**Homo sapiens IL4R – Interleukin-4 receptor subunit alpha**

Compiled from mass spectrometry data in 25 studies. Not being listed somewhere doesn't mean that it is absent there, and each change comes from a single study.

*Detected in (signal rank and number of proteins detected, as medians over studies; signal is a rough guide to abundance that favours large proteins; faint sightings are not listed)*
- urine  no. 890 of 1900 (2 studies, 510 to 1300)
- OCI-Ly1 cells  no. 3500 of 7900 (1 study)
- CD4+ T cells  no. 3700 of 7700 (2 studies, 2100 to 5400)
- HepG2 cells  no. 4500 of 7300 (1 study)
- blood outgrowth endothelial cells  no. 5400 of 8300 (1 study)
- cholangiocytes  no. 5200 of 7500 (1 study)
- aortic endothelial cells  no. 5900 of 8600 (1 study)

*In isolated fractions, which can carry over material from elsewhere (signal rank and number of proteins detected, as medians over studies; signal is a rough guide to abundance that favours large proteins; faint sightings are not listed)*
- N/TERT keratinocytes, cell surface  no. 370 of 2800 (1 study)

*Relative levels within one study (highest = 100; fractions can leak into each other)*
- BT-549 cells 100, HCC70 cells 68, HCC1937 cells 56, HCC1954 cells 51, down to LCC2 cells 38
- TALL-104 cells 100, MOLT-14 cells 97, CCRF-HSB-2 cells 87, COG-LL-332h cells 66, down to KARPAS-45 cells 17
- fractions of MDA-MB-231 cells: small extracellular vesicles 100, blebbisomes 40, motile vesicles 39

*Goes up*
- 3 µM Compound X (18 h) vs DMSO vehicle [primary human intrahepatic cholangiocytes grown in culture]: 1.6x (n=3)
- 1% O2 vs 20% O2 for 7 days [primary human coronary artery endothelial cells cultured for 7 days]: quantified only in 1% O2 (n=5)
- 10 mM FAC vs untreated [human Huh7 hepatoma cells]: 2.2x (n=4)
- iPSC-derived endothelial cells (day 21) vs undifferentiated iPSCs [human iPSC-derived endothelial cells vs human induced pluripotent stem cells]: quantified only in iEC (n=3)
- EZH2 inhibitor vs DMSO [human OCI-Ly8 diffuse large B cell lymphoma cells]: 2.2x (n=4)
- DOT1L inhibitor plus EZH2 inhibitor vs DMSO [human OCI-Ly8 diffuse large B cell lymphoma cells]: 2x (n=4)
- 100 mM ethanol for 48 h vs untreated [human VL-17A cells (HepG2 derivative overexpressing alcohol dehydrogenase and CYP2E1)]: 3.2x (n=5)

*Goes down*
- 100 U interferon-beta vs vehicle at time point 6 [primary human CD4 T cells]: 2x (n=4)
- large cell neuroendocrine carcinoma vs adenocarcinoma [early-stage non-small cell lung cancer tumours]: 1.6x (n=10)
- IFN-γ (48 h) vs no IFN-γ, both with negative control siRNA [human NCI-H1944 lung adenocarcinoma cells]: 1.3x (n=3)
- 5 uM brequinar (7 days) vs DMSO [human PaTu-8902 pancreatic cancer cells]: 1.6x (n=3)

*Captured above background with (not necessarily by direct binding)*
- TYK2-TurboID vs TurboID-GFP-NES, no IFN-α2 [streptavidin pull-downs of biotinylated proteins from human MRC-5/hTERT lung fibroblasts expressing TurboID fusions]: quantified only in TYK2 0 min (n=3)

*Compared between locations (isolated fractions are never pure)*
- MoVes vs small EVs [extracellular vesicles from human MDA-MB-231 breast cancer cells]: 2.5x lower (n=3)

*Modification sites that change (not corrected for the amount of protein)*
- S336 phosphorylation (P24394): HBSS starvation (1 h) vs fed DMEM [human A549 cells]: 1.7x higher (n=6)
- S336 phosphorylation (P24394): 30 min anti-IgM stimulation vs unstimulated, both with DMSO solvent [human BL-2 Burkitt lymphoma cells]: 2.8x higher (n=2)
- S355 phosphorylation (P24394): 10% serum (10 min) vs untreated [human cardiac myocytes (HCM) in culture]: 4.2x higher (n=4)
- S357 phosphorylation (P24394): 10% serum (10 min) vs untreated [human cardiac myocytes (HCM) in culture]: 6.3x lower (n=4)
- S664 phosphorylation (P24394): SCF (8 min) vs untreated [human skin-derived mast cells cultured from skin]: 1.8x higher (n=3)
- S664 phosphorylation (P24394): SCF (8 min) vs untreated [human skin-derived mast cells cultured from foreskin tissue]: 1.8x higher (n=3)